Title: Homo sapiens SART1 – U4/U6.U5 tri-snRNP-associated protein 1 (entries 1 to 290 of 871)

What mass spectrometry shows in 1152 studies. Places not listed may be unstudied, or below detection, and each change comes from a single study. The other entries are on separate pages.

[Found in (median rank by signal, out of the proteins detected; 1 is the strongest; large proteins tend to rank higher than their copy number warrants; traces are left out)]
RC-K8 cells — no. 290 of 7800 (1 study)
PANC-1 and stellate cell co-culture — no. 170 of 2200 (1 study)
colon submucosa/wall — no. 200 of 3000 (1 study)
KBM-7 cells — no. 370 of 7500 (1 study)
NALM-6 cells — no. 400 of 8100 (1 study)
KM12L4a cells — no. 340 of 5600 (1 study)
fibroblasts (Homo sapiens with Human betaherpesvirus 5) — no. 390 of 6900 (1 study)
HLE-B3 cells — no. 320 of 4600 (1 study)
KYSE-270 cells — no. 480 of 8300 (1 study)
pancreatic stroma — no. 390 of 5300 (1 study)
1321N1 cells — no. 580 of 11000 (1 study)
T-ALL cells — no. 410 of 4800 (2 studies, 400 to 420)
embryoid bodies — no. 530 of 7200 (1 study)
1BR3-hTERT cells — no. 540 of 7400 (1 study)
iPSC-derived neural cells — no. 570 of 8300 (1 study)
MCF7 and T47D cells — no. 560 of 7400 (1 study)
HPNE cells — no. 470 of 4900 (1 study)
Flp-In T-REx 293 cells — no. 610 of 8300 (1 study)
NCI-H1568 cells — no. 560 of 7200 (1 study)
BeWo b30 cells — no. 430 of 4000 (1 study)
naive pluripotent stem cells — no. 450 of 4300 (1 study)
SNU-C5 cells (Homo sapiens with Escherichia coli) — no. 660 of 9100 (1 study)
OCI-Ly1 cells — no. 620 of 7900 (1 study)
MEL202 R625G-DEG cells — no. 620 of 7900 (1 study)
GSC456 glioblastoma stem cells — no. 610 of 7000 (1 study)
SNU-C5 cells — no. 650 of 8000 (1 study)
SU.86.86 cells — no. 660 of 7900 (1 study)
hCMEC/D3 cells — no. 550 of 5500 (2 studies, 170 to 940)
cultured breast cell line — no. 640 of 6900 (1 study)
NCM460 cells — no. 290 of 1300 (1 study)
exocrine pancreas parenchyma — no. 620 of 5900 (1 study)
BT-20 cells — no. 740 of 8100 (1 study)
SCC13 cells — no. 560 of 4400 (1 study)
NCI-H929 cells — no. 780 of 8500 (1 study)
MOLT-4 cells — no. 640 of 5600 (2 studies, 450 to 830)
HFFF-TERT fibroblasts (Homo sapiens with Human betaherpesvirus 5) — no. 720 of 7000 (2 studies, 680 to 760)
MDA-MB-435 cells — no. 390 of 2000 (1 study)
astrocytes (Homo sapiens with Human immunodeficiency virus 1 with Severe acute respiratory syndrome coronavirus 2) — no. 650 of 5600 (1 study)
iPSC-derived neuronal cells — no. 760 of 7600 (1 study)
LS180 cells — no. 910 of 11000 (1 study)
JJN-3 cells — no. 810 of 8400 (1 study)
acute myeloid leukemia cells — no. 580 of 4300 (1 study)
KG-1a cells — no. 690 of 6000 (1 study)
MAST109 cells — no. 840 of 8700 (1 study)
astrocytes (Homo sapiens with Severe acute respiratory syndrome coronavirus 2) — no. 680 of 5600 (1 study)
pericytes (Homo sapiens with Severe acute respiratory syndrome coronavirus 2) — no. 730 of 6500 (1 study)
U1 cells (Homo sapiens with Human immunodeficiency virus 1) — no. 730 of 6400 (1 study)
chorionic villus — no. 240 of 680 (1 study)
ovarian clear cell carcinoma cells — no. 740 of 6100 (1 study)
OMM2.3 cells — no. 550 of 3300 (1 study)
A549 cells (Homo sapiens with Simian adenovirus Y25 with Severe acute respiratory syndrome coronavirus 2) — no. 780 of 6400 (1 study)
SQ20B cells — no. 550 of 3200 (1 study)
Hep3B2.1-7 cells — no. 790 of 6600 (1 study)
SW480 and SW620 cells — no. 600 of 3700 (1 study)
SEM cells — no. 890 of 8100 (1 study)
spleen — no. 560 of 3200 (1 study)
fibroblasts (Homo sapiens with Murine respirovirus) — no. 850 of 7300 (1 study)
peripheral blood mononuclear cells — no. 780 of 6100 (4 studies, 670 to 2100)
TIG-3 cells — no. 820 of 6700 (1 study)
KCNR cells — no. 950 of 8700 (1 study)
TT cells — no. 930 of 8100 (1 study)
HEK293T cells (Homo sapiens with Human immunodeficiency virus 1) — no. 290 of 800 (1 study)
Hs 578T cells — no. 780 of 5600 (2 studies, 750 to 800)
OVCAR-3 cells — no. 890 of 7300 (3 studies, 730 to 2200)
HEK293 Flp-In cells — no. 960 of 8400 (1 study)
pericytes (Homo sapiens with Human immunodeficiency virus 1 with Severe acute respiratory syndrome coronavirus 2) — no. 850 of 6500 (1 study)
fibroblasts (Homo sapiens with human cytomegalovirus) — no. 860 of 6600 (1 study)
SK-N-BE(2) cells (Homo sapiens with Human alphaherpesvirus 3) — no. 790 of 5600 (1 study)
lymphoma cell lines — no. 1000 of 9100 (1 study)
gastric cancer cell lines — no. 920 of 7500 (1 study)
breast cell lines — no. 520 of 2300 (1 study)
Mast97 cells — no. 1000 of 8700 (1 study)
cancer cell lines — no. 920 of 6900 (2 studies, 670 to 1200)
OCI-AML5 cells — no. 840 of 5900 (1 study)
urothelial cells — no. 960 of 7500 (1 study)
urothelial tumor cells — no. 680 of 3700 (1 study)
OV231 cells — no. 940 of 7200 (1 study)
stem cell-derived cerebral organoids — no. 830 of 5600 (1 study)
KMS-34 cells — no. 770 of 4700 (1 study)
CD4+ T cells — no. 810 of 5200 (4 studies, 540 to 1300)
A549 cells (Homo sapiens with Human adenovirus C serotype 5) — no. 840 of 5600 (1 study)
lymphoblastoid cells — no. 680 of 3600 (2 studies, 630 to 720)
mesenchymal stem cells — no. 940 of 6900 (2 studies, 560 to 1300)
urothelial cells (Homo sapiens with BK polyomavirus) — no. 990 of 7500 (1 study)
astrocytes — no. 860 of 5600 (1 study)
COR-L24 cells — no. 1100 of 8500 (1 study)
giant cell tumor of bone cells — no. 970 of 7000 (1 study)
Huh7 cells (Homo sapiens with SARS coronavirus) — no. 930 of 6500 (1 study)
KM12 cells — no. 860 of 5500 (2 studies, 660 to 1100)
CD4+CCR6+ T cells — no. 820 of 5000 (1 study)
HEL92.1.7 cells — no. 890 of 5800 (1 study)
UT-7 cells — no. 900 of 5900 (1 study)
CD34+ hematopoietic stem/progenitor cells — no. 980 of 7000 (1 study)
pleura — no. 880 of 5500 (1 study)
Ewing sarcoma xenograft tumors (Homo sapiens with Mus musculus) — no. 880 of 5600 (1 study)
RPMI-8226 cells — no. 820 of 4900 (3 studies, 320 to 2200)
PLB-985 cells — no. 910 of 5900 (1 study)
Kasumi-1 cells — no. 790 of 4500 (3 studies, 570 to 1000)
RS4;11 cells — no. 900 of 5800 (1 study)
MD55A3 cells — no. 1000 of 7700 (1 study)
SeAx cells — no. 700 of 3500 (1 study)
293T cells (Homo sapiens with Severe acute respiratory syndrome coronavirus 2) — no. 1000 of 7600 (1 study)
ME-1 cells — no. 900 of 5800 (1 study)
MDA-MB-468 cells — no. 900 of 5600 (5 studies, 740 to 1700)
breast — no. 920 of 5900 (1 study)
VCaP cells — no. 950 of 6300 (2 studies, 670 to 1200)
HFFF-TERT fibroblasts — no. 1000 of 6900 (2 studies, 600 to 1400)
cultured cancer cells — no. 1100 of 8300 (1 study)
KG-1 cells — no. 940 of 6000 (1 study)
Patu-T cells — no. 640 of 2800 (1 study)
neural stem cells — no. 1100 of 8400 (2 studies, 1000 to 1200)
RD cells (Homo sapiens with Enterovirus A71) — no. 620 of 2600 (1 study)
embryonic stem cells — no. 1000 of 7100 (6 studies, 640 to 1700)
low-grade serous ovarian cancer cells — no. 710 of 3400 (1 study)
valve interstitial cells — no. 1100 of 7600 (1 study)
prostate — no. 620 of 2500 (3 studies, 140 to 1700)
Mono-Mac-6 cells — no. 950 of 6000 (1 study)
SIG-M5 cells — no. 940 of 5800 (1 study)
LGG275 astrocytoma cells — no. 900 of 5300 (1 study)
ileum — no. 740 of 3500 (1 study)
HCCLM3 cells — no. 950 of 5800 (1 study)
induced pluripotent stem cells — no. 1100 of 7200 (19 studies, middle half 840 to 1600)
Panc 10.05 cells — no. 920 of 5500 (1 study)
HL-60 cells — no. 840 of 4600 (6 studies, 340 to 1400)
HFFF-TERT fibroblasts (Homo sapiens with human cytomegalovirus) — no. 950 of 5800 (1 study)
OCI-AML2 cells — no. 910 of 5200 (2 studies, 800 to 1000)
MM6 cells — no. 960 of 5900 (1 study)
HFFF-TERT fibroblasts (Homo sapiens with Vaccinia virus) — no. 1000 of 6900 (2 studies, 630 to 1500)
BT-549 cells — no. 970 of 5900 (4 studies, 760 to 1700)
AC16 cells (Homo sapiens with Severe acute respiratory syndrome coronavirus 2) — no. 840 of 4400 (1 study)
ERα-CALUX cells — no. 880 of 4700 (1 study)
A549 cells (Homo sapiens with Severe acute respiratory syndrome coronavirus 2) — no. 860 of 4500 (3 studies, 120 to 1100)
THP-1 macrophages (Homo sapiens with Vaccinia virus) — no. 1100 of 7200 (1 study)
PL-21 cells — no. 970 of 5700 (1 study)
EOL-1 cells — no. 980 of 5900 (1 study)
HFFF2 cells (Homo sapiens with Human betaherpesvirus 5) — no. 1100 of 6800 (1 study)
urothelial tumoroids — no. 800 of 3800 (1 study)
SD-1 cells — no. 970 of 5700 (1 study)
T2 cells — no. 880 of 4700 (1 study)
U2OS cells — no. 890 of 4800 (20 studies, middle half 700 to 1500)
N/TERT-1 keratinocytes — no. 1100 of 6900 (1 study)
PEO1 cells — no. 1000 of 6300 (1 study)
HaCaT cells (Homo sapiens with Human alphaherpesvirus 1) — no. 980 of 5800 (1 study)
Huh7 cells (Homo sapiens with MERS coronavirus) — no. 1100 of 6900 (1 study)
renal proximal tubular epithelial cells — no. 1100 of 7500 (1 study)
renal proximal tubular epithelial cells (Homo sapiens with BK polyomavirus) — no. 1100 of 7500 (1 study)
proximal tubular epithelial cells — no. 1000 of 6400 (1 study)
SET-2 cells — no. 1000 of 5900 (1 study)
SW480 cells — no. 1100 of 6700 (8 studies, middle half 870 to 1300)
NB4 cells — no. 920 of 4900 (2 studies, 820 to 1000)
HFFF2 cells — no. 1100 of 6700 (1 study)
osteosarcoma cells — no. 1100 of 7100 (1 study)
C-28/I2 cells — no. 820 of 3800 (1 study)
SKM-1 cells — no. 1000 of 6000 (1 study)
SW620 cells — no. 1100 of 6500 (5 studies, 850 to 1700)
WaGa cells (Homo sapiens with Merkel cell polyomavirus) — no. 870 of 4200 (1 study)
SK-N-SH cells (Homo sapiens with Severe acute respiratory syndrome coronavirus 2) — no. 920 of 4600 (1 study)
luminal progenitor cells — no. 1000 of 5800 (1 study)
mobilized peripheral blood CD34+ cells — no. 1300 of 8300 (1 study)
D283 Med cells — no. 1300 of 9600 (1 study)
HAP1 cells — no. 1200 of 7000 (12 studies, middle half 860 to 1400)
iPSC-derived retinal pigment epithelium — no. 1200 of 7600 (1 study)
PSN1 cells — no. 1300 of 8900 (1 study)
451Lu cells — no. 880 of 4000 (1 study)
LM2 cells — no. 1200 of 7400 (1 study)
BJ-5ta cells — no. 1100 of 6400 (1 study)
ML-2 cells — no. 1100 of 5800 (1 study)
prostate cancer cells — no. 1200 of 7100 (3 studies, 510 to 1900)
tumor — no. 1100 of 6200 (1 study)
JeKo-1 cells — no. 1000 of 5500 (1 study)
JSQ-3 cells — no. 810 of 3300 (1 study)
LS1034 cells — no. 1300 of 7900 (1 study)
RKO cells — no. 1100 of 5600 (8 studies, middle half 920 to 1200)
SaOS-2 cells — no. 1000 of 5400 (2 studies, 600 to 1500)
SNU-423 cells — no. 1200 of 6600 (1 study)
SW1990 cells — no. 1200 of 7000 (1 study)
PNT1A cells — no. 1000 of 5300 (1 study)
peripheral blood AML blasts — no. 1100 of 5500 (1 study)
OCI-AML3 cells — no. 940 of 4300 (3 studies, 570 to 1900)
foreskin fibroblasts — no. 1200 of 7200 (1 study)
testis — no. 1100 of 5700 (1 study)
SF188 cells — no. 760 of 2800 (1 study)
AML cells — no. 1100 of 5800 (4 studies, 580 to 1400)
CHME3 cells — no. 890 of 3800 (1 study)
Calu-3 cells (Homo sapiens with Severe acute respiratory syndrome coronavirus 2) — no. 1300 of 7400 (3 studies, 920 to 2400)
EBC-1 cells — no. 1000 of 5000 (2 studies, 690 to 1400)
SK-HEP-1 cells — no. 880 of 3600 (1 study)
U937 cells — no. 1100 of 5400 (6 studies, 620 to 2100)
Jurkat cells — no. 1100 of 5900 (18 studies, middle half 890 to 1400)
SH-SY5Y cells — no. 1200 of 7100 (15 studies, middle half 980 to 1600)
SK-N-BE(2) cells — no. 1200 of 6600 (2 studies, 640 to 1700)
PeTa cells — no. 890 of 3700 (1 study)
telencephalic organoids — no. 1100 of 5900 (1 study)
SK-MEL-28 cells — no. 1200 of 7000 (2 studies, 1100 to 1300)
HBLAK cells — no. 730 of 2400 (1 study)
HMC3 cells — no. 1300 of 8100 (2 studies, 1000 to 1600)
MKL-1 cells (Homo sapiens with Merkel cell polyomavirus) — no. 930 of 3900 (1 study)
MDA-MB-231-LM2 cells — no. 1100 of 5600 (1 study)
iPSC-derived cardioids — no. 1000 of 4600 (1 study)
hESC-derived organoids — no. 1300 of 7200 (1 study)
OVCAR-8 cells — no. 1200 of 6000 (3 studies, 530 to 1600)
peripheral blood leukemia cells — no. 1100 of 5600 (3 studies, 1100 to 1200)
neuroblastoma cells — no. 930 of 3800 (1 study)
A549-ACE2 cells (Homo sapiens with Severe acute respiratory syndrome coronavirus 2) — no. 1100 of 5700 (3 studies, 890 to 2200)
MCF-7 cells — no. 1000 of 4600 (33 studies, middle half 650 to 1600)
induced regulatory T cells — no. 900 of 3500 (1 study)
Caco-2 cells (Homo sapiens with Severe acute respiratory syndrome coronavirus 2) — no. 1100 of 5100 (4 studies, 710 to 1300)
TEX cells — no. 1300 of 6800 (1 study)
A549-hACE2 cells — no. 1300 of 6700 (1 study)
A549-ACE2 cells — no. 1200 of 5700 (3 studies, 690 to 2100)
T24 cells — no. 1000 of 4400 (4 studies, 320 to 2800)
U-87 MG cells — no. 1300 of 7400 (3 studies, 1300 to 2200)
A375 cells — no. 1200 of 5900 (12 studies, middle half 1000 to 1600)
Huh7 cells (Homo sapiens with Severe acute respiratory syndrome coronavirus 2) — no. 1200 of 5900 (2 studies, 1000 to 1400)
activated CD4+ T cells — no. 910 of 3400 (1 study)
MV4-11 cells — no. 1200 of 6300 (6 studies, 810 to 2500)
HSMM-C3 cells — no. 1000 of 4100 (1 study)
bone marrow mesenchymal stem cells — no. 1300 of 7100 (1 study)
neural progenitor cells — no. 1300 of 6500 (4 studies, 1000 to 1600)
P12-ICHIKAWA cells — no. 900 of 3300 (1 study)
OECM-1 cells — no. 1300 of 6700 (1 study)
SUM159PT cells — no. 1200 of 5600 (6 studies, 800 to 1700)
A549-hACE2 cells (Homo sapiens with Severe acute respiratory syndrome coronavirus 2) — no. 1300 of 6700 (1 study)
EA.hy926 cells — no. 1400 of 7900 (2 studies, 830 to 2000)
pericytes — no. 1300 of 6500 (1 study)
RCC4 cells — no. 1300 of 6300 (1 study)
H1299 cells — no. 1400 of 7300 (3 studies, 1300 to 3700)
OV81.2 cells — no. 1400 of 7200 (1 study)
A549 cells — no. 1300 of 6200 (29 studies, middle half 880 to 1700)
PC-3 and PC-3M cells — no. 820 of 2600 (1 study)
OE33 cells — no. 1100 of 4600 (2 studies)
leukemic stem/progenitor cells — no. 1400 of 7800 (1 study)
DAOY cells — no. 1200 of 5900 (2 studies, 800 to 1700)
bone marrow plasma cells — no. 1100 of 4900 (2 studies, 970 to 1300)
AML blasts — no. 1200 of 5800 (2 studies, 1100 to 1300)
lentoid bodies — no. 1500 of 8700 (1 study)
pluripotent stem cell-derived neurons — no. 1000 of 4100 (1 study)
293T cells — no. 1200 of 5400 (2 studies, 1000 to 1300)
fibroblasts — no. 1300 of 6800 (5 studies, 600 to 3100)
Huh7 cells — no. 1400 of 7300 (10 studies, middle half 1100 to 1600)
iPS cells — no. 940 of 3400 (5 studies, 740 to 2800)
RH36 cells — no. 1100 of 4300 (1 study)
naive T cells — no. 1200 of 5400 (1 study)
Flp-In 293 cells — no. 1400 of 7700 (1 study)
HCT116 cells — no. 1200 of 5100 (34 studies, middle half 900 to 1400)
neural stem cell spheroids — no. 840 of 2600 (1 study)
HK-2 cells (Homo sapiens with Severe acute respiratory syndrome coronavirus 2) — no. 1100 of 4300 (1 study)
ventricular zone — no. 840 of 2600 (1 study)
mammary epithelial and breast cancer cell lines — no. 1100 of 4300 (1 study)
Expi293F cells — no. 970 of 3400 (1 study)
glioma stem cells — no. 1400 of 7000 (3 studies, 1300 to 1600)
SK-BR-3 cells — no. 1300 of 5700 (2 studies, 1200 to 1300)
LX-2 cells — no. 1400 of 7300 (2 studies, 730 to 2100)
HT-1080 cells — no. 1200 of 5000 (5 studies, 690 to 2200)
neurons — no. 1300 of 5800 (1 study)
memory T cells — no. 1200 of 5500 (1 study)
KM12C cells — no. 1400 of 6800 (1 study)
SUIT-2.028 cells — no. 700 of 1700 (1 study)
neural retina — no. 480 of 810 (1 study)
MelJuSo cells — no. 1200 of 5000 (2 studies, 900 to 1500)
CCRF-CEM cells — no. 1000 of 3600 (1 study)
stem cell-derived islets — no. 1200 of 4700 (1 study)
MOLM-13 cells — no. 1200 of 4800 (4 studies, 960 to 2400)
SK-MEL-147 cells — no. 1500 of 8000 (1 study)
kidney tubular epithelial cells — no. 1700 of 9200 (1 study)
K562 cells — no. 1300 of 6000 (22 studies, middle half 980 to 1800)
H9 embryonic stem cells — no. 1200 of 4600 (1 study)
22Rv1 cells — no. 1200 of 5100 (8 studies, middle half 1100 to 1400)
low-grade serous ovarian carcinoma cell lines — no. 1300 of 5500 (1 study)
HUVEC-CS cells — no. 1300 of 5900 (1 study)
MRC-5 cells (Homo sapiens with Simian adenovirus Y25 with Severe acute respiratory syndrome coronavirus 2) — no. 1300 of 5900 (1 study)
MIA PaCa-2 cells — no. 1300 of 5200 (11 studies, middle half 1000 to 1300)
CD34+ bone marrow cells — no. 1100 of 4100 (1 study)
skin mast cells — no. 940 of 2900 (1 study)
HEK293T cells (Homo sapiens with Severe acute respiratory syndrome coronavirus 2) — no. 1300 of 5200 (1 study)
K029A cells — no. 1400 of 6600 (1 study)
NCI-H23 cells — no. 1300 of 5400 (2 studies, 960 to 1600)
HSB-2 cells — no. 1000 of 3300 (1 study)
LUHMES cells — no. 1200 of 4700 (2 studies, 940 to 1500)
choroid plexus organoids — no. 1400 of 6300 (1 study)
CD8+ CAR-T cells — no. 1400 of 6400 (1 study)
induced hepatocytes — no. 1300 of 5900 (1 study)
SUP-T1 cells — no. 920 of 2700 (2 studies, 900 to 940)
dermal microvascular endothelial cells — no. 1400 of 6700 (2 studies, 1300 to 1600)
SCaBER cells — no. 1300 of 5400 (1 study)
double-positive cells — no. 1300 of 5800 (1 study)
C1R cells — no. 840 of 2200 (1 study)
iPSC-derived cortical neurons — no. 1300 of 5500 (2 studies)
THP-1 macrophages — no. 1300 of 5200 (8 studies, middle half 1200 to 1600)
LS174T cells — no. 1200 of 4700 (2 studies, 1100 to 1300)